LOC100527245 (Uncharacterized protein), Glycine max

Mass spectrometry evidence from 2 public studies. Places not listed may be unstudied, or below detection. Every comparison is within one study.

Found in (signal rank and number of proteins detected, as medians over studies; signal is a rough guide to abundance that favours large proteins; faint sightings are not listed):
leaf; #1200 of 1900 (1 study)
radicle; #2000 of 3100 (1 study)

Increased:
50 mM CaCl2 vs water — radicles of germinating soybean seeds — 2.6x (n=3)